**Macaca fascicularis BDH1 (3-hydroxybutyrate dehydrogenase 1) [G7NYS2]**

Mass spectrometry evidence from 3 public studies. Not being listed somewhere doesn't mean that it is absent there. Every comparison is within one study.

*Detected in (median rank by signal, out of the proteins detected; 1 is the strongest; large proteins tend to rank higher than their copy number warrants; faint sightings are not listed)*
- sperm — rank 760 of 1500 (1 study)
- spinal cord — rank 1400 of 5200 (1 study)
- cerebral cortex — rank 1700 of 5300 (1 study)

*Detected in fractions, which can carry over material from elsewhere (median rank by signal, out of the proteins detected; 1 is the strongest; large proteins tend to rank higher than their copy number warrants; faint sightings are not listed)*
- cerebral cortex, synaptosomes — rank 1000 of 7900 (1 study)